**Adult male mouse lumbar dorsal root ganglia: proteome one week after sham operation (rows 1–275 of 9627)**

The L3 to L5 dorsal root ganglia of 12-week-old male mice were sampled seven days after sham surgery, in which the sciatic nerve is exposed but not damaged. Each ganglion contains sensory neuron cell bodies with their satellite glia, together with Schwann cells, fibroblasts and blood vessels. These animals are the uninjured reference for the spared nerve injury model of neuropathic pain.

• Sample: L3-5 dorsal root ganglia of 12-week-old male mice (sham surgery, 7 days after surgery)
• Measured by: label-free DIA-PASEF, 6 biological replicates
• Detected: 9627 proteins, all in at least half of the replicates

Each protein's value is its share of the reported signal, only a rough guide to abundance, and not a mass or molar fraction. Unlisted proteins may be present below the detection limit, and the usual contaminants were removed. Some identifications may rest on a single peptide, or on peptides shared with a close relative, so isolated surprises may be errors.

gene name,accession,name,abundance (%),found in
Hbb-b1/Hbb-b2,P02088,Hemoglobin subunit beta-1,0.73,6/6
H2ax/Hist1h2af,P27661,Histone H2AX,0.54,6/6
Nefl,P08551,Neurofilament light polypeptide,0.53,6/6
Ina/Nefl/Nefm,P46660,Alpha-internexin,0.44,6/6
H4c1,P62806,Histone H4,0.44,6/6
Alb,P07724,Albumin,0.4,6/6
Nefm,P08553,Neurofilament medium polypeptide,0.4,6/6
Prx,O55103,Periaxin,0.39,6/6
Mpz,P27573,Myelin protein P0,0.39,6/6
Vim,P20152,Vimentin,0.38,6/6
Actb/Actg1,P60710,"Actin, cytoplasmic 1",0.37,6/6
H2ac21/H2ax/Hist1h2af,Q64522,Histone H2A type 2-B,0.35,6/6
Hsp90aa1/Hsp90ab1,P07901,Heat shock protein HSP 90-alpha,0.35,6/6
Gapdh,P16858,Glyceraldehyde-3-phosphate dehydrogenase,0.34,6/6
Eef1a1/Eef1a2,P10126,Elongation factor 1-alpha 1,0.33,6/6
Tubb2a/Tubb2b/Tubb4b/…,Q7TMM9,Tubulin beta-2A chain,0.31,6/6
H1-2/H1-3,P15864,Histone H1.2,0.31,6/6
Nefh,P19246,Neurofilament heavy polypeptide,0.29,6/6
Eef1a2,P62631,Elongation factor 1-alpha 2,0.29,6/6
Hspa8,P63017,Heat shock cognate 71 kDa protein,0.29,6/6
Mbp,P04370,Myelin basic protein,0.28,6/6
Rps27a/Uba52,P62983,Ubiquitin-ribosomal protein eS31 fusion protein,0.28,6/6
H3-3a/H3-5/H3c1/…,P84244,Histone H3.3,0.26,6/6
Col1a2,Q01149,Collagen alpha-2(I) chain,0.26,6/6
Acta1/Actb/Actg1/…,P68134,"Actin, alpha skeletal muscle",0.25,6/6
Uchl1,Q9R0P9,Ubiquitin carboxyl-terminal hydrolase isozyme L1,0.25,6/6
Tubb1/Tubb2a/Tubb2b/…,A2AQ07,Tubulin beta-1 chain,0.25,6/6
Ldhb,P16125,L-lactate dehydrogenase B chain,0.25,6/6
Slc25a3,Q8VEM8,Solute carrier family 25 member 3,0.24,6/6
Atp5f1b,P56480,"ATP synthase F(1) complex catalytic subunit beta, mitochondrial",0.24,6/6
Crmp1/Dpysl2/Dpysl3,P97427,Dihydropyrimidinase-related protein 1,0.23,6/6
Tuba1c,P68373,Tubulin alpha-1C chain,0.23,6/6
Pdia3,P27773,Protein disulfide-isomerase A3,0.23,6/6
H2bc14/H2bc21/H2bc3,P10854,Histone H2B type 1-M,0.23,6/6
Anxa2,P07356,Annexin A2,0.23,6/6
Hsp90ab1,P11499,Heat shock protein HSP 90-beta,0.22,6/6
Cfl1/Cfl2,P18760,Cofilin-1,0.22,6/6
Tubb5,P99024,Tubulin beta-5 chain,0.22,6/6
Ckb,Q04447,Creatine kinase B-type,0.22,6/6
Ppia,P17742,Peptidyl-prolyl cis-trans isomerase A,0.22,6/6
Ywhag,P61982,14-3-3 protein gamma,0.22,6/6
Hba,P01942,Hemoglobin subunit alpha,0.22,6/6
Prph/Vim,P15331,Peripherin,0.21,6/6
Col1a1,P11087,Collagen alpha-1(I) chain,0.21,6/6
Pkm,P52480,Pyruvate kinase PKM,0.21,6/6
Rps11,P62281,Small ribosomal subunit protein uS17,0.21,6/6
Hspa2/Hspa8,P17156,Heat shock-related 70 kDa protein 2,0.2,6/6
Tubb4b,P68372,Tubulin beta-4B chain,0.2,6/6
Tubb3,Q9ERD7,Tubulin beta-3 chain,0.2,6/6
Fabp7,P51880,"Fatty acid-binding protein, brain",0.2,6/6
Atp5f1a,Q03265,"ATP synthase F(1) complex subunit alpha, mitochondrial",0.2,6/6
Slc25a4,P48962,ADP/ATP translocase 1,0.2,6/6
Hspa1a/Hspa1b/Hspa1l/…,Q61696,Heat shock 70 kDa protein 1A,0.19,6/6
Eef1g,Q9D8N0,Elongation factor 1-gamma,0.19,6/6
Eno1/Eno2/Eno3,P17182,Alpha-enolase,0.19,6/6
Cnp,P16330,"2',3'-cyclic-nucleotide 3'-phosphodiesterase",0.18,6/6
Mdh1,P14152,"Malate dehydrogenase, cytoplasmic",0.18,6/6
Bloc1s6,Q9R0C0,Biogenesis of lysosome-related organelles complex 1 subunit 6,0.18,5/6
Gfap/Krt4/Krt5/…,P03995,Glial fibrillary acidic protein,0.18,6/6
Tf,Q921I1,Serotransferrin,0.17,6/6
Atp1a1/Atp1a2/Atp1a3/…,Q8VDN2,Sodium/potassium-transporting ATPase subunit alpha-1,0.17,6/6
H1-1/H1-2/H1-3/…,P43275,Histone H1.1,0.17,6/6
Pura,P42669,Transcriptional activator protein Pur-alpha,0.17,6/6
Sfn/Ywhab/Ywhae/…,O70456,14-3-3 protein sigma,0.17,6/6
Mdh2,P08249,"Malate dehydrogenase, mitochondrial",0.17,6/6
Dcn,P28654,Decorin,0.17,6/6
Ywhaz,P63101,14-3-3 protein zeta/delta,0.17,6/6
Hnrnpa2b1,O88569,Heterogeneous nuclear ribonucleoproteins A2/B1,0.16,6/6
Anxa5,P48036,Annexin A5,0.16,6/6
Rap1a/Rap1b,P62835,Ras-related protein Rap-1A,0.16,6/6
Aldoa,P05064,Fructose-bisphosphate aldolase A,0.16,6/6
S100a6,P14069,Protein S100-A6,0.15,6/6
H1-0,P10922,Histone H1.0,0.15,6/6
Rpl23a,P62751,Large ribosomal subunit protein uL23,0.15,6/6
Serpina3c/Serpina3f/Serpina3k/…,P29621,Serine protease inhibitor A3C,0.15,6/6
Sncg,Q9Z0F7,Gamma-synuclein,0.15,6/6
Hspa5,P20029,Endoplasmic reticulum chaperone BiP,0.15,6/6
Rps3,P62908,Small ribosomal subunit protein uS3,0.14,6/6
Cs,Q9CZU6,"Citrate synthase, mitochondrial",0.14,6/6
Ywhae,P62259,14-3-3 protein epsilon,0.14,6/6
Atp1b1,P14094,Sodium/potassium-transporting ATPase subunit beta-1,0.14,6/6
Serpina1a/Serpina1b/Serpina1c/…,P07758,Alpha-1-antitrypsin 1-1,0.14,6/6
Tuba4a,P68368,Tubulin alpha-4A chain,0.14,6/6
Tpi1,P17751,Triosephosphate isomerase,0.14,6/6
Ywhab/Ywhaq/Ywhaz,Q9CQV8,14-3-3 protein beta/alpha,0.14,6/6
Hist1h2af,Q8CGP5,Histone H2A type 1-F,0.14,6/6
Dpysl2,O08553,Dihydropyrimidinase-related protein 2,0.14,6/6
Lamc1,P02468,Laminin subunit gamma-1,0.14,6/6
Rps4x,P62702,Small ribosomal subunit protein eS4,0.14,6/6
Nid1,P10493,Nidogen-1,0.14,6/6
Rpl8,P62918,Large ribosomal subunit protein uL2,0.13,6/6
Camk2a/Camk2b/Camk2d/…,P11798,Calcium/calmodulin-dependent protein kinase type II subunit alpha,0.13,6/6
Arf1/Arf2/Arf3,P84078,ADP-ribosylation factor 1,0.13,6/6
Tbcb,Q9D1E6,Tubulin-folding cofactor B,0.13,6/6
Eef2,P58252,Elongation factor 2,0.13,6/6
Atp5mg,Q9CPQ8,"ATP synthase F(0) complex subunit g, mitochondrial",0.13,6/6
Rps9,Q6ZWN5,Small ribosomal subunit protein uS4,0.13,6/6
Gsn,P13020,Gelsolin,0.13,6/6
Rps18,P62270,Small ribosomal subunit protein uS13,0.13,6/6
Atp12a/Atp1a1/Atp1a2/…,Q9Z1W8,Potassium-transporting ATPase alpha chain 2,0.13,6/6
Col6a1,Q04857,Collagen alpha-1(VI) chain,0.13,6/6
Nme1/Nme2,P15532,Nucleoside diphosphate kinase A,0.12,6/6
Sod1,P08228,Superoxide dismutase [Cu-Zn],0.12,6/6
Rps3a,P97351,Small ribosomal subunit protein eS1,0.12,6/6
Col6a2,Q02788,Collagen alpha-2(VI) chain,0.12,6/6
Rpl10a,P53026,Large ribosomal subunit protein uL1,0.12,6/6
Ndrg1,Q62433,Protein NDRG1,0.12,6/6
Actbl2,Q8BFZ3,Beta-actin-like protein 2,0.12,6/6
Pvalb,P32848,Parvalbumin alpha,0.12,6/6
Pdha1,P35486,"Pyruvate dehydrogenase E1 component subunit alpha, somatic form, mitochondrial",0.12,6/6
Cd9,P40240,CD9 antigen,0.12,6/6
Rplp0,P14869,Large ribosomal subunit protein uL10,0.12,6/6
Slc25a31/Slc25a4/Slc25a5,Q3V132,ADP/ATP translocase 4,0.12,6/6
Lmna,P48678,Prelamin-A/C,0.12,6/6
Got2,P05202,"Aspartate aminotransferase, mitochondrial",0.12,6/6
Calm1/Calm2/Calm3,P0DP26,Calmodulin-1,0.12,6/6
Eef1b,O70251,Elongation factor 1-beta,0.12,6/6
Gnb1/Gnb2,P62874,Guanine nucleotide-binding protein G(I)/G(S)/G(T) subunit beta-1,0.12,6/6
Serpina1b/Serpina1d/Serpina1e,P22599,Alpha-1-antitrypsin 1-2,0.11,6/6
Gdi1/Gdi2,P50396,Rab GDP dissociation inhibitor alpha,0.11,6/6
Tmc7,Q8C428,Transmembrane channel-like protein 7,0.11,6/6
Hspd1,P63038,"60 kDa heat shock protein, mitochondrial",0.11,6/6
Rpl21,O09167,Large ribosomal subunit protein eL21,0.11,6/6
Rps8,P62242,Small ribosomal subunit protein eS8,0.11,6/6
Rps20,P60867,Small ribosomal subunit protein uS10,0.11,6/6
Slc25a5,P51881,ADP/ATP translocase 2,0.11,6/6
Arhgdia,Q99PT1,Rho GDP-dissociation inhibitor 1,0.11,6/6
Pgk1/Pgk2,P09411,Phosphoglycerate kinase 1,0.11,6/6
Reep5,Q60870,Receptor expression-enhancing protein 5,0.11,6/6
Calr,P14211,Calreticulin,0.11,6/6
Hspb1,P14602,Heat shock protein beta-1,0.11,6/6
Cryab,P23927,Alpha-crystallin B chain,0.11,6/6
Rps7,P62082,Small ribosomal subunit protein eS7,0.11,6/6
Rps14,P62264,Small ribosomal subunit protein uS11,0.11,6/6
Lum,P51885,Lumican,0.11,6/6
Aco2,Q99KI0,"Aconitate hydratase, mitochondrial",0.11,6/6
Rpl23,P62830,Large ribosomal subunit protein uL14,0.11,6/6
Vcp,Q01853,Transitional endoplasmic reticulum ATPase,0.11,6/6
Rpl13,P47963,Large ribosomal subunit protein eL13,0.11,6/6
Atp5if1,O35143,"ATPase inhibitor, mitochondrial",0.11,6/6
Txn,P10639,Thioredoxin,0.11,6/6
Rps25,P62852,Small ribosomal subunit protein eS25,0.11,6/6
Pebp1,P70296,Phosphatidylethanolamine-binding protein 1,0.11,6/6
Hsp90b1,P08113,Endoplasmin,0.11,6/6
Ezr/Msn/Rdx,P26040,Ezrin,0.1,6/6
Rpl7a,P12970,Large ribosomal subunit protein eL8,0.1,6/6
Rpl27,P61358,Large ribosomal subunit protein eL27,0.1,6/6
Apoa1,Q00623,Apolipoprotein A-I,0.1,6/6
Rps23,P62267,Small ribosomal subunit protein uS12,0.1,6/6
Rpl6,P47911,Large ribosomal subunit protein eL6,0.1,6/6
Cltc,Q68FD5,Clathrin heavy chain 1,0.1,6/6
Rps13,P62301,Small ribosomal subunit protein uS15,0.1,6/6
Pklr/Pkm,P53657,Pyruvate kinase PKLR,0.1,6/6
Tkt,P40142,Transketolase,0.1,6/6
Rps19,Q9CZX8,Small ribosomal subunit protein eS19,0.1,6/6
Pmp2,P24526,Myelin P2 protein,0.1,6/6
Dbi,P31786,Acyl-CoA-binding protein,0.1,6/6
Prdx1,P35700,Peroxiredoxin-1,0.1,6/6
Vdac1,Q60932,Non-selective voltage-gated ion channel VDAC1,0.099,6/6
Prdx2,Q61171,Peroxiredoxin-2,0.099,6/6
Cycs,P62897,"Cytochrome c, somatic",0.097,6/6
Rplp2,P99027,Large ribosomal subunit protein P2,0.097,6/6
Rps16,P14131,Small ribosomal subunit protein uS9,0.097,6/6
Mtco2,P00405,Cytochrome c oxidase subunit 2,0.096,6/6
Ctsd,P18242,Cathepsin D,0.096,6/6
Rpl11,Q9CXW4,Large ribosomal subunit protein uL5,0.096,6/6
Rpl31,P62900,Large ribosomal subunit protein eL31,0.095,6/6
Tubb4a,Q9D6F9,Tubulin beta-4A chain,0.094,6/6
Bcas1,Q80YN3,Breast carcinoma-amplified sequence 1 homolog,0.094,6/6
Pygb,Q8CI94,"Glycogen phosphorylase, brain form",0.094,6/6
Hnrnpa3,Q8BG05,Heterogeneous nuclear ribonucleoprotein A3,0.092,6/6
Rpl10,Q6ZWV3,Large ribosomal subunit protein uL16,0.092,6/6
Anxa6,P14824,Annexin A6,0.092,6/6
Glo1,Q9CPU0,Lactoylglutathione lyase,0.092,6/6
Hspa1l/Hspa2/Hspa5/…,P16627,Heat shock 70 kDa protein 1-like,0.092,6/6
Uqcrc2,Q9DB77,"Cytochrome b-c1 complex subunit 2, mitochondrial",0.092,6/6
Map1lc3a/Map1lc3b,Q91VR7,Microtubule-associated protein 1 light chain 3 alpha,0.091,6/6
Ywhah,P68510,14-3-3 protein eta,0.091,6/6
Hnrnpk,P61979,Heterogeneous nuclear ribonucleoprotein K,0.091,6/6
Rps10,P63325,Small ribosomal subunit protein eS10,0.09,6/6
Lgals1,P16045,Galectin-1,0.09,6/6
Cavin1,O54724,Caveolae-associated protein 1,0.09,6/6
Rps2,P25444,Small ribosomal subunit protein uS5,0.09,6/6
Eef1d,P57776,Elongation factor 1-delta,0.09,6/6
Rpl14,Q9CR57,Large ribosomal subunit protein eL14,0.089,6/6
Lamb2,Q61292,Laminin subunit beta-2,0.089,6/6
Epb41l2,O70318,Band 4.1-like protein 2,0.089,6/6
Serpina3k,P07759,Serine protease inhibitor A3K,0.088,6/6
Uba1,Q02053,Ubiquitin-like modifier-activating enzyme 1,0.088,6/6
Rack1,P68040,Small ribosomal subunit protein RACK1,0.088,6/6
Nipsnap1,O55125,Protein NipSnap homolog 1,0.087,6/6
Marcks,P26645,Myristoylated alanine-rich C-kinase substrate,0.087,6/6
Pdhb,Q9D051,"Pyruvate dehydrogenase E1 component subunit beta, mitochondrial",0.087,6/6
Rpl3,P27659,Large ribosomal subunit protein uL3,0.087,6/6
Cyb5r3,Q9DCN2,NADH-cytochrome b5 reductase 3,0.087,6/6
Hnrnph1/Hnrnph2,O35737,Heterogeneous nuclear ribonucleoprotein H,0.086,6/6
Sptbn1,Q62261,"Spectrin beta chain, non-erythrocytic 1",0.086,6/6
Rpl17,Q9CPR4,Large ribosomal subunit protein uL22,0.085,6/6
Canx,P35564,Calnexin,0.085,6/6
Sptan1,P16546,"Spectrin alpha chain, non-erythrocytic 1",0.085,6/6
Map1b,P14873,Microtubule-associated protein 1B,0.085,6/6
Prelp,Q9JK53,Prolargin,0.085,6/6
Eif4e,P63073,Eukaryotic translation initiation factor 4E,0.085,6/6
Gpi,P06745,Glucose-6-phosphate isomerase,0.084,6/6
Capg,P24452,Macrophage-capping protein,0.084,6/6
Rps15a,P62245,Small ribosomal subunit protein uS8,0.084,6/6
Tgfbi,P82198,Transforming growth factor-beta-induced protein ig-h3,0.084,6/6
Epdr1,Q99M71,Mammalian ependymin-related protein 1,0.084,6/6
Eno2,P17183,Gamma-enolase,0.083,6/6
Uba6,Q8C7R4,Ubiquitin-like modifier-activating enzyme 6,0.083,6/6
Rpl7,P14148,Large ribosomal subunit protein uL30,0.083,6/6
Dlat,Q8BMF4,"Dihydrolipoyllysine-residue acetyltransferase component of pyruvate dehydrogenase complex, mitochondrial",0.083,6/6
Ldha,P06151,L-lactate dehydrogenase A chain,0.083,6/6
Rplp1,P47955,Large ribosomal subunit protein P1,0.083,6/6
Rpl22,P67984,Large ribosomal subunit protein eL22,0.081,6/6
H1-5,P43276,Histone H1.5,0.081,6/6
Dpysl3,Q62188,Dihydropyrimidinase-related protein 3,0.08,6/6
Tppp3,Q9CRB6,Tubulin polymerization-promoting protein family member 3,0.08,6/6
Ogn,Q62000,Mimecan,0.08,6/6
Pfn2,Q9JJV2,Profilin-2,0.079,6/6
Lama2,Q60675,Laminin subunit alpha-2,0.079,6/6
Atp5f1c,Q91VR2,"ATP synthase F(1) complex subunit gamma, mitochondrial",0.079,6/6
P4hb,P09103,Protein disulfide-isomerase,0.079,6/6
Rpl4,Q9D8E6,Large ribosomal subunit protein uL4,0.078,6/6
Atp5f1d,Q9D3D9,"ATP synthase F(1) complex subunit delta, mitochondrial",0.078,6/6
Glud1,P26443,"Glutamate dehydrogenase 1, mitochondrial",0.078,6/6
Hnrnpu,Q8VEK3,Heterogeneous nuclear ribonucleoprotein U,0.078,6/6
Hadha,Q8BMS1,"Trifunctional enzyme subunit alpha, mitochondrial",0.078,6/6
Cox4i1,P19783,"Cytochrome c oxidase subunit 4 isoform 1, mitochondrial",0.078,6/6
Aldh2,P47738,"Aldehyde dehydrogenase, mitochondrial",0.077,6/6
Dynll1,P63168,"Dynein light chain 1, cytoplasmic",0.076,6/6
Rpl26,P61255,Large ribosomal subunit protein uL24,0.076,6/6
Rps6,P62754,Small ribosomal subunit protein eS6,0.076,6/6
Rps28,P62858,Small ribosomal subunit protein eS28,0.076,6/6
Rpl28,P41105,Large ribosomal subunit protein eL28,0.076,6/6
Bgn/Dcn,P28653,Biglycan,0.076,6/6
Hnrnpf/Hnrnph1/Hnrnph2,Q9Z2X1,Heterogeneous nuclear ribonucleoprotein F,0.076,6/6
Lamb1,P02469,Laminin subunit beta-1,0.075,6/6
Taldo1,Q93092,Transaldolase,0.075,6/6
Lrrc59,Q922Q8,Leucine-rich repeat-containing protein 59,0.075,6/6
Pgam1,Q9DBJ1,Phosphoglycerate mutase 1,0.075,6/6
Hspg2,Q05793,Basement membrane-specific heparan sulfate proteoglycan core protein,0.074,6/6
Gnai1/Gnai2/Gnai3/…,B2RSH2,Guanine nucleotide-binding protein G(i) subunit alpha-1,0.074,6/6
Col4a2,P08122,Collagen alpha-2(IV) chain,0.074,6/6
Lap3,Q9CPY7,Cytosol aminopeptidase,0.073,6/6
Cend1,Q9JKC6,Cell cycle exit and neuronal differentiation protein 1,0.073,6/6
Hmgb1,P63158,High mobility group protein B1,0.073,6/6
Eif5a/Eif5a2,P63242,Eukaryotic translation initiation factor 5A-1,0.073,6/6
Serpinb6,Q60854,Serpin B6,0.073,6/6
Rab1A,Rab1A,,0.073,6/6
Immt,Q8CAQ8,MICOS complex subunit Mic60,0.072,6/6
Tuba3a,P05214,Tubulin alpha-3 chain,0.072,6/6
Got1,P05201,"Aspartate aminotransferase, cytoplasmic",0.072,6/6
Avil,O88398,Advillin,0.072,6/6
Idh3a,Q9D6R2,"Isocitrate dehydrogenase [NAD] subunit alpha, mitochondrial",0.072,6/6
Rab11a/Rab11b,P62492,Ras-related protein Rab-11A,0.071,6/6
Hint1,P70349,Adenosine 5'-monophosphoramidase HINT1,0.071,6/6
Hadhb,Q99JY0,"Trifunctional enzyme subunit beta, mitochondrial",0.071,6/6
Elavl2/Elavl3/Elavl4,Q60899,ELAV-like protein 2,0.07,6/6
Atp5po,Q9DB20,"ATP synthase peripheral stalk subunit OSCP, mitochondrial",0.07,6/6
Acat1,Q8QZT1,"Acetyl-CoA acetyltransferase, mitochondrial",0.07,6/6
Msn,P26041,Moesin,0.069,6/6
Plec,Q9QXS1,Plectin,0.069,6/6
Fus,P56959,RNA-binding protein FUS,0.069,6/6
Serpina1c/Serpina1d/Serpina1e,Q00896,Alpha-1-antitrypsin 1-3,0.069,6/6
Serpina1e,Q00898,Alpha-1-antitrypsin 1-5,0.069,6/6
Ppp2r1a,Q76MZ3,Serine/threonine-protein phosphatase 2A 65 kDa regulatory subunit A alpha isoform,0.069,6/6
Rhoa/Rhoc,Q9QUI0,Transforming protein RhoA,0.069,6/6
Cav1,P49817,Caveolin-1,0.069,6/6
Fbn1,Q61554,Fibrillin-1,0.068,6/6
Park7,Q99LX0,Parkinson disease protein 7 homolog,0.068,6/6
Rpl5,P47962,Large ribosomal subunit protein uL18,0.068,6/6
Dld,O08749,"Dihydrolipoyl dehydrogenase, mitochondrial",0.068,6/6
Hk1,P17710,Hexokinase-1,0.068,6/6
Pcbp1/Pcbp2/Pcbp3,P60335,Poly(rC)-binding protein 1,0.068,6/6

Neurofilaments and alpha-internexin are prominent, alongside the Schwann cell myelin proteins P0, periaxin and myelin basic protein. Hemoglobin subunits and albumin are high because the ganglia retain blood. Collagen I chains reflect the connective tissue capsule.